Title: Daidzein 7-O-glucuronide

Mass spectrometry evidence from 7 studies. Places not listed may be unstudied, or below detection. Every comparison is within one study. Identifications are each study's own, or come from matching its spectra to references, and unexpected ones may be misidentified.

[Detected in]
blood plasma (Mus musculus) — 2 studies
urine (Homo sapiens) — 1 study
blood plasma (Mus musculus with Plasmodium chabaudi) — 1 study
cecum (Mus musculus with Escherichia coli) — 1 study
cecal contents (Mus musculus) — 1 study
colon mucosa (Mus musculus) — 1 study
proximal small intestine contents (Mus musculus) — 1 study
mid small intestine contents (Mus musculus) — 1 study
distal small intestine contents (Mus musculus) — 1 study
blood plasma (Rattus norvegicus) — 1 study

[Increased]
amoxicillin vs vehicle, in luminal contents of the cecum of C57BL/6 mice: 13-fold (n=6)
amoxicillin vs vehicle, in luminal contents of the colon of C57BL/6 mice: 19-fold (n=5)
amoxicillin vs vehicle, in luminal contents of the distal small intestine of C57BL/6 mice: 5.4-fold (n=6)
amoxicillin vs vehicle, in luminal contents of the mid small intestine of C57BL/6 mice: 3.4-fold (n=6)
4-day vegetarian diet vs habitual omnivorous diet, in urine of healthy omnivorous adult women: 12-fold (n=35)